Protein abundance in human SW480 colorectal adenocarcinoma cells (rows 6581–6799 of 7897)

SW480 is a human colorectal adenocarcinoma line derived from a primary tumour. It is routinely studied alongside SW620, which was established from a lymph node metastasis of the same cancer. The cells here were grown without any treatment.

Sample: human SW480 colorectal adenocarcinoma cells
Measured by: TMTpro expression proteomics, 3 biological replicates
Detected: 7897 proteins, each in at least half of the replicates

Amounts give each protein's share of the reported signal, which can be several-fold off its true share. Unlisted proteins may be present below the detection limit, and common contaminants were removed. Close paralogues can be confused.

{"gene": "LRRC58", "protein_name": "Leucine-rich repeat-containing protein 58", "share (ppm)": 3.1}
{"gene": "CD82", "protein_name": "CD82 antigen", "share (ppm)": 3.1}
{"gene": "STX2", "protein_name": "Syntaxin-2", "share (ppm)": 3.1}
{"gene": "RFT1", "protein_name": "Man(5)GlcNAc(2)-PP-dolichol translocation protein RFT1", "share (ppm)": 3.1}
{"gene": "TRAPPC10", "protein_name": "Trafficking protein particle complex subunit 10", "share (ppm)": 3.1}
{"gene": "PRMT2", "protein_name": "Protein arginine N-methyltransferase 2", "share (ppm)": 3.1}
{"gene": "NKIRAS2", "protein_name": "NF-kappa-B inhibitor-interacting Ras-like protein 2", "share (ppm)": 3.1}
{"gene": "SDHAF2", "protein_name": "Succinate dehydrogenase assembly factor 2, mitochondrial", "share (ppm)": 3.1}
{"gene": "CRCP", "protein_name": "DNA-directed RNA polymerase III subunit RPC9", "share (ppm)": 3.1}
{"gene": "BCL2L2", "protein_name": "Bcl-2-like protein 2", "share (ppm)": 3.1}
{"gene": "GPSM1", "protein_name": "G-protein-signaling modulator 1", "share (ppm)": 3.1}
{"gene": "MPPED2", "protein_name": "Metallophosphoesterase MPPED2", "share (ppm)": 3.1}
{"gene": "RILPL1", "protein_name": "RILP-like protein 1", "share (ppm)": 3.1}
{"gene": "TOR2A", "protein_name": "Torsin-2A", "share (ppm)": 3.1}
{"gene": "MSL1", "protein_name": "Male-specific lethal 1 homolog", "share (ppm)": 3.1}
{"gene": "NME4", "protein_name": "Nucleoside diphosphate kinase, mitochondrial", "share (ppm)": 3.1}
{"gene": "TTC3", "protein_name": "E3 ubiquitin-protein ligase TTC3", "share (ppm)": 3.1}
{"gene": "ERBB3", "protein_name": "Receptor tyrosine-protein kinase erbB-3", "share (ppm)": 3}
{"gene": "TNFRSF10D", "protein_name": "Tumor necrosis factor receptor superfamily member 10D", "share (ppm)": 3}
{"gene": "RAPGEF2", "protein_name": "Rap guanine nucleotide exchange factor 2", "share (ppm)": 3}
{"gene": "NUS1", "protein_name": "Dehydrodolichyl diphosphate synthase complex subunit NUS1", "share (ppm)": 3}
{"gene": "SLC39A6", "protein_name": "Zinc transporter ZIP6", "share (ppm)": 3}
{"gene": "SSBP4", "protein_name": "Single-stranded DNA-binding protein 4", "share (ppm)": 3}
{"gene": "CENPP", "protein_name": "Centromere protein P", "share (ppm)": 3}
{"gene": "PLSCR3", "protein_name": "Phospholipid scramblase 3", "share (ppm)": 3}
{"gene": "CTAGE1", "protein_name": "cTAGE family member 2", "share (ppm)": 3}
{"gene": "GTPBP8", "protein_name": "GTP-binding protein 8", "share (ppm)": 3}
{"gene": "ZNF131", "protein_name": "Zinc finger protein 131", "share (ppm)": 3}
{"gene": "FAM200C", "protein_name": "Protein FAM200C", "share (ppm)": 3}
{"gene": "RAD17", "protein_name": "Cell cycle checkpoint protein RAD17", "share (ppm)": 3}
{"gene": "LRRC8D", "protein_name": "Volume-regulated anion channel subunit LRRC8D", "share (ppm)": 3}
{"gene": "GPBP1L1", "protein_name": "Vasculin-like protein 1", "share (ppm)": 3}
{"gene": "ZNF317", "protein_name": "Zinc finger protein 317", "share (ppm)": 3}
{"gene": "TMEM168", "protein_name": "Transmembrane protein 168", "share (ppm)": 3}
{"gene": "MED13L", "protein_name": "Mediator of RNA polymerase II transcription subunit 13-like", "share (ppm)": 3}
{"gene": "JAK1", "protein_name": "Tyrosine-protein kinase JAK1", "share (ppm)": 3}
{"gene": "MTO1", "protein_name": "5-taurinomethyluridine-[tRNA] synthase subunit MTO1, mitochondrial", "share (ppm)": 3}
{"gene": "HSP90AB2P", "protein_name": "Putative heat shock protein HSP 90-beta 2", "share (ppm)": 3}
{"gene": "TIMP1", "protein_name": "Metalloproteinase inhibitor 1", "share (ppm)": 3}
{"gene": "THUMPD2", "protein_name": "U6 snRNA (guanine-N(2))-methyltransferase THUMPD2", "share (ppm)": 3}
{"gene": "HEXD", "protein_name": "Hexosaminidase D", "share (ppm)": 3}
{"gene": "OGFOD2", "protein_name": "2-oxoglutarate and iron-dependent oxygenase domain-containing protein 2", "share (ppm)": 3}
{"gene": "NSD1", "protein_name": "Histone-lysine N-methyltransferase, H3 lysine-36 specific", "share (ppm)": 3}
{"gene": "PNPLA8", "protein_name": "Calcium-independent phospholipase A2-gamma", "share (ppm)": 3}
{"gene": "SMYD4", "protein_name": "Protein-lysine N-methyltransferase SMYD4", "share (ppm)": 3}
{"gene": "POTEJ", "protein_name": "POTE ankyrin domain family member J", "share (ppm)": 3}
{"gene": "GGT1", "protein_name": "Glutathione hydrolase 1 proenzyme", "share (ppm)": 3}
{"gene": "KIF18B", "protein_name": "Kinesin-like protein KIF18B", "share (ppm)": 2.9}
{"gene": "ERO1B", "protein_name": "ERO1-like protein beta", "share (ppm)": 2.9}
{"gene": "SDC1", "protein_name": "Syndecan-1", "share (ppm)": 2.9}
{"gene": "CENPT", "protein_name": "Centromere protein T", "share (ppm)": 2.9}
{"gene": "MPC2", "protein_name": "Mitochondrial pyruvate carrier 2", "share (ppm)": 2.9}
{"gene": "RIMBP2", "protein_name": "RIMS-binding protein 2", "share (ppm)": 2.9}
{"gene": "CLGN", "protein_name": "Calmegin", "share (ppm)": 2.9}
{"gene": "DYNC1I1", "protein_name": "Cytoplasmic dynein 1 intermediate chain 1", "share (ppm)": 2.9}
{"gene": "GPX8", "protein_name": "Probable glutathione peroxidase 8", "share (ppm)": 2.9}
{"gene": "DYNC2I2", "protein_name": "Cytoplasmic dynein 2 intermediate chain 2", "share (ppm)": 2.9}
{"gene": "CEP78", "protein_name": "Centrosomal protein of 78 kDa", "share (ppm)": 2.9}
{"gene": "GALNT18", "protein_name": "Polypeptide N-acetylgalactosaminyltransferase 18", "share (ppm)": 2.9}
{"gene": "ERC2", "protein_name": "ERC protein 2", "share (ppm)": 2.9}
{"gene": "ADIPOR2", "protein_name": "Adiponectin receptor protein 2", "share (ppm)": 2.9}
{"gene": "TOR4A", "protein_name": "Torsin-4A", "share (ppm)": 2.9}
{"gene": "LAT2", "protein_name": "Linker for activation of T-cells family member 2", "share (ppm)": 2.9}
{"gene": "CDC7", "protein_name": "Cell division cycle 7-related protein kinase", "share (ppm)": 2.9}
{"gene": "MAST2", "protein_name": "Microtubule-associated serine/threonine-protein kinase 2", "share (ppm)": 2.9}
{"gene": "MAML1", "protein_name": "Mastermind-like protein 1", "share (ppm)": 2.9}
{"gene": "TCP11L1", "protein_name": "T-complex protein 11-like protein 1", "share (ppm)": 2.9}
{"gene": "E2F6", "protein_name": "Transcription factor E2F6", "share (ppm)": 2.9}
{"gene": "KMT2E", "protein_name": "Inactive histone-lysine N-methyltransferase 2E", "share (ppm)": 2.9}
{"gene": "MUC13", "protein_name": "Mucin-13", "share (ppm)": 2.9}
{"gene": "ZFP1", "protein_name": "Zinc finger protein 1 homolog", "share (ppm)": 2.9}
{"gene": "ADCY3", "protein_name": "Adenylate cyclase type 3", "share (ppm)": 2.9}
{"gene": "ABLIM2", "protein_name": "Actin-binding LIM protein 2", "share (ppm)": 2.9}
{"gene": "MT-ND2", "protein_name": "NADH-ubiquinone oxidoreductase chain 2", "share (ppm)": 2.9}
{"gene": "TPK1", "protein_name": "Thiamine pyrophosphokinase 1", "share (ppm)": 2.9}
{"gene": "POMGNT2", "protein_name": "Protein O-linked-mannose beta-1,4-N-acetylglucosaminyltransferase 2", "share (ppm)": 2.9}
{"gene": "CAPN15", "protein_name": "Calpain-15", "share (ppm)": 2.9}
{"gene": "MZT2A", "protein_name": "Mitotic-spindle organizing protein 2A", "share (ppm)": 2.9}
{"gene": "CETN3", "protein_name": "Centrin-3", "share (ppm)": 2.9}
{"gene": "RTEL1", "protein_name": "Regulator of telomere elongation helicase 1", "share (ppm)": 2.9}
{"gene": "TMEM256", "protein_name": "Transmembrane protein 256", "share (ppm)": 2.9}
{"gene": "NEK6", "protein_name": "Serine/threonine-protein kinase Nek6", "share (ppm)": 2.9}
{"gene": "TANGO2", "protein_name": "Transport and Golgi organization protein 2 homolog", "share (ppm)": 2.9}
{"gene": "LIPE", "protein_name": "Hormone-sensitive lipase", "share (ppm)": 2.9}
{"gene": "SLC38A7", "protein_name": "Sodium-coupled neutral amino acid transporter 7", "share (ppm)": 2.8}
{"gene": "HYAL2", "protein_name": "Hyaluronidase-2", "share (ppm)": 2.8}
{"gene": "SLC8A2", "protein_name": "Sodium/calcium exchanger 2", "share (ppm)": 2.8}
{"gene": "PARP14", "protein_name": "Protein mono-ADP-ribosyltransferase PARP14", "share (ppm)": 2.8}
{"gene": "CABLES1", "protein_name": "CDK5 and ABL1 enzyme substrate 1", "share (ppm)": 2.8}
{"gene": "SLC31A1", "protein_name": "High affinity copper uptake protein 1", "share (ppm)": 2.8}
{"gene": "GGA2", "protein_name": "ADP-ribosylation factor-binding protein GGA2", "share (ppm)": 2.8}
{"gene": "RAB3A", "protein_name": "Ras-related protein Rab-3A", "share (ppm)": 2.8}
{"gene": "NQO2", "protein_name": "Ribosyldihydronicotinamide dehydrogenase [quinone]", "share (ppm)": 2.8}
{"gene": "ACSL5", "protein_name": "Long-chain-fatty-acid--CoA ligase 5", "share (ppm)": 2.8}
{"gene": "CEP126", "protein_name": "Centrosomal protein of 126 kDa", "share (ppm)": 2.8}
{"gene": "SLC16A10", "protein_name": "Monocarboxylate transporter 10", "share (ppm)": 2.8}
{"gene": "PLEKHM2", "protein_name": "Pleckstrin homology domain-containing family M member 2", "share (ppm)": 2.8}
{"gene": "CNOT6", "protein_name": "CCR4-NOT transcription complex subunit 6", "share (ppm)": 2.8}
{"gene": "TTC12", "protein_name": "Tetratricopeptide repeat protein 12", "share (ppm)": 2.8}
{"gene": "POLR1H", "protein_name": "DNA-directed RNA polymerase I subunit RPA12", "share (ppm)": 2.8}
{"gene": "ZBED5", "protein_name": "Zinc finger BED domain-containing protein 5", "share (ppm)": 2.8}
{"gene": "FARP2", "protein_name": "FERM, ARHGEF and pleckstrin domain-containing protein 2", "share (ppm)": 2.8}
{"gene": "AMT", "protein_name": "Aminomethyltransferase, mitochondrial", "share (ppm)": 2.8}
{"gene": "SUV39H2", "protein_name": "Histone-lysine N-methyltransferase SUV39H2", "share (ppm)": 2.8}
{"gene": "PXK", "protein_name": "PX domain-containing protein kinase-like protein", "share (ppm)": 2.8}
{"gene": "TOMM40L", "protein_name": "Mitochondrial import receptor subunit TOM40B", "share (ppm)": 2.8}
{"gene": "TBCK", "protein_name": "TBC domain-containing protein kinase-like protein", "share (ppm)": 2.8}
{"gene": "TIFA", "protein_name": "TRAF-interacting protein with FHA domain-containing protein A", "share (ppm)": 2.8}
{"gene": "ADNP2", "protein_name": "Activity-dependent neuroprotector homeobox protein 2", "share (ppm)": 2.8}
{"gene": "GRPEL2", "protein_name": "GrpE protein homolog 2, mitochondrial", "share (ppm)": 2.8}
{"gene": "PRKAG2", "protein_name": "5'-AMP-activated protein kinase subunit gamma-2", "share (ppm)": 2.8}
{"gene": "INPP5F", "protein_name": "Phosphatidylinositide phosphatase SAC2", "share (ppm)": 2.8}
{"gene": "BCORL1", "protein_name": "BCL-6 corepressor-like protein 1", "share (ppm)": 2.8}
{"gene": "PLEKHG3", "protein_name": "Pleckstrin homology domain-containing family G member 3", "share (ppm)": 2.8}
{"gene": "ARID4A", "protein_name": "AT-rich interactive domain-containing protein 4A", "share (ppm)": 2.8}
{"gene": "GRAMD1A", "protein_name": "Protein Aster-A", "share (ppm)": 2.7}
{"gene": "MED12L", "protein_name": "Mediator of RNA polymerase II transcription subunit 12-like protein", "share (ppm)": 2.7}
{"gene": "MAGEC2", "protein_name": "Melanoma-associated antigen C2", "share (ppm)": 2.7}
{"gene": "SUPT20H", "protein_name": "Transcription factor SPT20 homolog", "share (ppm)": 2.7}
{"gene": "FOSL2", "protein_name": "Fos-related antigen 2", "share (ppm)": 2.7}
{"gene": "CEP164", "protein_name": "Centrosomal protein of 164 kDa", "share (ppm)": 2.7}
{"gene": "GDAP2", "protein_name": "Ganglioside-induced differentiation-associated protein 2", "share (ppm)": 2.7}
{"gene": "VOPP1", "protein_name": "WW domain binding protein VOPP1", "share (ppm)": 2.7}
{"gene": "CCNL1", "protein_name": "Cyclin-L1", "share (ppm)": 2.7}
{"gene": "ZNF41", "protein_name": "Zinc finger protein 41", "share (ppm)": 2.7}
{"gene": "ALG12", "protein_name": "Dol-P-Man:Man(7)GlcNAc(2)-PP-Dol alpha-1,6-mannosyltransferase", "share (ppm)": 2.7}
{"gene": "REPS2", "protein_name": "RalBP1-associated Eps domain-containing protein 2", "share (ppm)": 2.7}
{"gene": "NR2C1", "protein_name": "Nuclear receptor subfamily 2 group C member 1", "share (ppm)": 2.7}
{"gene": "SCAP", "protein_name": "Sterol regulatory element-binding protein cleavage-activating protein", "share (ppm)": 2.7}
{"gene": "GNE", "protein_name": "Bifunctional UDP-N-acetylglucosamine 2-epimerase/N-acetylmannosamine kinase", "share (ppm)": 2.7}
{"gene": "ZCCHC4", "protein_name": "rRNA N(6)-adenosine-methyltransferase ZCCHC4", "share (ppm)": 2.7}
{"gene": "KANSL3", "protein_name": "KAT8 regulatory NSL complex subunit 3", "share (ppm)": 2.7}
{"gene": "YJU2B", "protein_name": "Probable splicing factor YJU2B", "share (ppm)": 2.7}
{"gene": "PGAM4", "protein_name": "Probable phosphoglycerate mutase 4", "share (ppm)": 2.7}
{"gene": "RRAGD", "protein_name": "Ras-related GTP-binding protein D", "share (ppm)": 2.7}
{"gene": "ANTXR1", "protein_name": "Anthrax toxin receptor 1", "share (ppm)": 2.7}
{"gene": "CEP44", "protein_name": "Centrosomal protein of 44 kDa", "share (ppm)": 2.7}
{"gene": "IGFBP7", "protein_name": "Insulin-like growth factor-binding protein 7", "share (ppm)": 2.7}
{"gene": "GSKIP", "protein_name": "GSK3B-interacting protein", "share (ppm)": 2.7}
{"gene": "ZNF408", "protein_name": "Zinc finger protein 408", "share (ppm)": 2.7}
{"gene": "RBBP8", "protein_name": "DNA endonuclease RBBP8", "share (ppm)": 2.7}
{"gene": "OSBPL10", "protein_name": "Oxysterol-binding protein-related protein 10", "share (ppm)": 2.7}
{"gene": "MAB21L4", "protein_name": "Protein mab-21-like 4", "share (ppm)": 2.7}
{"gene": "TMEM65", "protein_name": "Transmembrane protein 65", "share (ppm)": 2.7}
{"gene": "WNT5A", "protein_name": "Protein Wnt-5a", "share (ppm)": 2.7}
{"gene": "LAMB2", "protein_name": "Laminin subunit beta-2", "share (ppm)": 2.7}
{"gene": "CYLD", "protein_name": "Ubiquitin carboxyl-terminal hydrolase CYLD", "share (ppm)": 2.7}
{"gene": "BICRA", "protein_name": "BRD4-interacting chromatin-remodeling complex-associated protein", "share (ppm)": 2.7}
{"gene": "NDFIP2", "protein_name": "NEDD4 family-interacting protein 2", "share (ppm)": 2.7}
{"gene": "TLCD3A", "protein_name": "TLC domain-containing protein 3A", "share (ppm)": 2.7}
{"gene": "REEP1", "protein_name": "Receptor expression-enhancing protein 1", "share (ppm)": 2.7}
{"gene": "ALKBH8", "protein_name": "tRNA (carboxymethyluridine(34)-5-O)-methyltransferase ALKBH8", "share (ppm)": 2.6}
{"gene": "ESRRA", "protein_name": "Steroid hormone receptor ERR1", "share (ppm)": 2.6}
{"gene": "SLC43A2", "protein_name": "Large neutral amino acids transporter small subunit 4", "share (ppm)": 2.6}
{"gene": "DNLZ", "protein_name": "DNL-type zinc finger protein", "share (ppm)": 2.6}
{"gene": "TEPSIN", "protein_name": "AP-4 complex accessory subunit Tepsin", "share (ppm)": 2.6}
{"gene": "RCE1", "protein_name": "CAAX prenyl protease 2", "share (ppm)": 2.6}
{"gene": "WWOX", "protein_name": "WW domain-containing oxidoreductase", "share (ppm)": 2.6}
{"gene": "GEN1", "protein_name": "Flap endonuclease GEN homolog 1", "share (ppm)": 2.6}
{"gene": "TCEAL3", "protein_name": "Transcription elongation factor A protein-like 3", "share (ppm)": 2.6}
{"gene": "AGAP1", "protein_name": "Arf-GAP with GTPase, ANK repeat and PH domain-containing protein 1", "share (ppm)": 2.6}
{"gene": "PTTG1", "protein_name": "Securin", "share (ppm)": 2.6}
{"gene": "LMBRD2", "protein_name": "G-protein coupled receptor-associated protein LMBRD2", "share (ppm)": 2.6}
{"gene": "SRR", "protein_name": "Serine racemase", "share (ppm)": 2.6}
{"gene": "CDKN1C", "protein_name": "Cyclin-dependent kinase inhibitor 1C", "share (ppm)": 2.6}
{"gene": "ETV4", "protein_name": "ETS translocation variant 4", "share (ppm)": 2.6}
{"gene": "FBXL12", "protein_name": "F-box/LRR-repeat protein 12", "share (ppm)": 2.6}
{"gene": "KDM4C", "protein_name": "Lysine-specific demethylase 4C", "share (ppm)": 2.6}
{"gene": "TUBB1", "protein_name": "Tubulin beta-1 chain", "share (ppm)": 2.6}
{"gene": "C19orf25", "protein_name": "UPF0449 protein C19orf25", "share (ppm)": 2.6}
{"gene": "ALCAM", "protein_name": "CD166 antigen", "share (ppm)": 2.6}
{"gene": "AMD1", "protein_name": "S-adenosylmethionine decarboxylase proenzyme", "share (ppm)": 2.6}
{"gene": "PEX11B", "protein_name": "Peroxisomal membrane protein 11B", "share (ppm)": 2.6}
{"gene": "RHPN2", "protein_name": "Rhophilin-2", "share (ppm)": 2.6}
{"gene": "NDOR1", "protein_name": "NADPH-dependent diflavin oxidoreductase 1", "share (ppm)": 2.6}
{"gene": "TENT4A", "protein_name": "Terminal nucleotidyltransferase 4A", "share (ppm)": 2.6}
{"gene": "EVI5", "protein_name": "Ecotropic viral integration site 5 protein homolog", "share (ppm)": 2.6}
{"gene": "SPIRE1", "protein_name": "Protein spire homolog 1", "share (ppm)": 2.6}
{"gene": "ZNF91", "protein_name": "Zinc finger protein 91", "share (ppm)": 2.6}
{"gene": "MGMT", "protein_name": "Methylated-DNA--protein-cysteine methyltransferase", "share (ppm)": 2.6}
{"gene": "L3MBTL2", "protein_name": "Lethal(3)malignant brain tumor-like protein 2", "share (ppm)": 2.6}
{"gene": "GRB10", "protein_name": "Growth factor receptor-bound protein 10", "share (ppm)": 2.6}
{"gene": "C6orf89", "protein_name": "Bombesin receptor-activated protein C6orf89", "share (ppm)": 2.6}
{"gene": "LRRC42", "protein_name": "Leucine-rich repeat-containing protein 42", "share (ppm)": 2.6}
{"gene": "SLC35C1", "protein_name": "GDP-fucose transporter 1", "share (ppm)": 2.6}
{"gene": "MAF1", "protein_name": "Repressor of RNA polymerase III transcription MAF1 homolog", "share (ppm)": 2.6}
{"gene": "GFRA3", "protein_name": "GDNF family receptor alpha-3", "share (ppm)": 2.6}
{"gene": "ZNF774", "protein_name": "Zinc finger protein 774", "share (ppm)": 2.6}
{"gene": "ZHX1", "protein_name": "Zinc fingers and homeoboxes protein 1", "share (ppm)": 2.6}
{"gene": "IRS1", "protein_name": "Insulin receptor substrate 1", "share (ppm)": 2.6}
{"gene": "LIN37", "protein_name": "Protein lin-37 homolog", "share (ppm)": 2.6}
{"gene": "NAV1", "protein_name": "Neuron navigator 1", "share (ppm)": 2.6}
{"gene": "MAFF", "protein_name": "Transcription factor MafF", "share (ppm)": 2.6}
{"gene": "FGD5", "protein_name": "FYVE, RhoGEF and PH domain-containing protein 5", "share (ppm)": 2.6}
{"gene": "KDM4B", "protein_name": "Lysine-specific demethylase 4B", "share (ppm)": 2.5}
{"gene": "PTPN9", "protein_name": "Tyrosine-protein phosphatase non-receptor type 9", "share (ppm)": 2.5}
{"gene": "GTF2H5", "protein_name": "General transcription factor IIH subunit 5", "share (ppm)": 2.5}
{"gene": "AP3M2", "protein_name": "AP-3 complex subunit mu-2", "share (ppm)": 2.5}
{"gene": "FKRP", "protein_name": "Ribitol 5-phosphate transferase FKRP", "share (ppm)": 2.5}
{"gene": "CMTM7", "protein_name": "CKLF-like MARVEL transmembrane domain-containing protein 7", "share (ppm)": 2.5}
{"gene": "MTRF1", "protein_name": "Peptide chain release factor 1, mitochondrial", "share (ppm)": 2.5}
{"gene": "GNG4", "protein_name": "Guanine nucleotide-binding protein G(I)/G(S)/G(O) subunit gamma-4", "share (ppm)": 2.5}
{"gene": "LARGE2", "protein_name": "Xylosyl- and glucuronyltransferase LARGE2", "share (ppm)": 2.5}
{"gene": "DNA2", "protein_name": "DNA replication ATP-dependent helicase/nuclease DNA2", "share (ppm)": 2.5}
{"gene": "IL13RA1", "protein_name": "Interleukin-13 receptor subunit alpha-1", "share (ppm)": 2.5}
{"gene": "PASK", "protein_name": "PAS domain-containing serine/threonine-protein kinase", "share (ppm)": 2.5}
{"gene": "B3GNT3", "protein_name": "N-acetyllactosaminide beta-1,3-N-acetylglucosaminyltransferase 3", "share (ppm)": 2.5}
{"gene": "C12orf57", "protein_name": "Protein C10", "share (ppm)": 2.5}
{"gene": "FBRS", "protein_name": "Probable fibrosin-1", "share (ppm)": 2.5}
{"gene": "HID1", "protein_name": "Protein HID1", "share (ppm)": 2.5}
{"gene": "NFATC2", "protein_name": "Nuclear factor of activated T-cells, cytoplasmic 2", "share (ppm)": 2.5}
{"gene": "HOXA7", "protein_name": "Homeobox protein Hox-A7", "share (ppm)": 2.5}
{"gene": "MEF2D", "protein_name": "Myocyte-specific enhancer factor 2D", "share (ppm)": 2.5}
{"gene": "MTFR2", "protein_name": "Mitochondrial fission regulator 2", "share (ppm)": 2.5}
{"gene": "RAVER2", "protein_name": "Ribonucleoprotein PTB-binding 2", "share (ppm)": 2.5}
{"gene": "TRIM5", "protein_name": "Tripartite motif-containing protein 5", "share (ppm)": 2.5}
{"gene": "ELP6", "protein_name": "Elongator complex protein 6", "share (ppm)": 2.5}
{"gene": "ANO10", "protein_name": "Anoctamin-10", "share (ppm)": 2.5}
{"gene": "GABPB2", "protein_name": "GA-binding protein subunit beta-2", "share (ppm)": 2.5}